# Canis lupus ACADM (Acyl-CoA dehydrogenase medium chain)

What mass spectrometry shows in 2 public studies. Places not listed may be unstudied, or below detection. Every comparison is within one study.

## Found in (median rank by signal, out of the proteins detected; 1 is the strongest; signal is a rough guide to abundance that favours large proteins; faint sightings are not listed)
endothelial colony-forming cells | no. 920 of 7200 (1 study)

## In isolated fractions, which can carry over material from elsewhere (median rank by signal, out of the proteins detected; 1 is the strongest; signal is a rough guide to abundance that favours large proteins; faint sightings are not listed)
cecum, mucus | no. 140 of 2700 (1 study)
distal colon, mucus | no. 230 of 3600 (1 study)
proximal colon, mucus | no. 240 of 3200 (1 study)
ileum, mucus | no. 340 of 3100 (1 study)
jejunum, mucus | no. 390 of 3500 (1 study)
duodenum, mucus | no. 410 of 3300 (1 study)

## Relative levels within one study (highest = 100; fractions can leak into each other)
cecum mucus 100, proximal colon mucus 54, distal colon mucus 53, ileum mucus 34, down to stomach mucus 3